BT_2850, Putative two-component system sensor histidine kinase, Bacteroides thetaiotaomicron [Q8A3V4]

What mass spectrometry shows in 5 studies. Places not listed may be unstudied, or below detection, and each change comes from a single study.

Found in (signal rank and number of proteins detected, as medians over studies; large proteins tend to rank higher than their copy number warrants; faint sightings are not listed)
  cultured cells	#670 of 1900 (4 studies, 520 to 880)
  cultured cells (Bacteroides thetaiotaomicron with Agathobacter rectalis)	#730 of 2000 (1 study)

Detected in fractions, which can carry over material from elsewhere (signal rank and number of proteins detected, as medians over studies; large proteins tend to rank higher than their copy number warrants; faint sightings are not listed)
  cultured cells, membranes	#160 of 3200 (1 study)